== Small ribosomal subunit protein uS8 (RPS15A), Gallus gallus ==

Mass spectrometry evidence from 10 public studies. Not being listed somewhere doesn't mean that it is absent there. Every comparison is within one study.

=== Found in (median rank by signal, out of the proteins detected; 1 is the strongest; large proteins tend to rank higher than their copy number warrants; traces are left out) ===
- midbrain | no. 32 of 5800 (1 study)
- chondrogenic micromass culture | no. 49 of 5900 (1 study)
- brain | no. 140 of 6300 (1 study)
- DT40 cells | no. 210 of 5100 (2 studies, 82 to 340)
- liver | no. 610 of 3300 (2 studies, 390 to 820)
- embryonic fibroblasts | no. 890 of 2300 (1 study)
- bursa of Fabricius (Gallus gallus with Reticuloendotheliosis virus) | no. 1400 of 5600 (1 study)
- breast muscle | no. 710 of 1300 (1 study)

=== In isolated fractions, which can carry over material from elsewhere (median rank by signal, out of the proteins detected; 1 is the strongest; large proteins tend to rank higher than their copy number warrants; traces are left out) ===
- DT40 cells, chromatin | no. 720 of 4200 (1 study)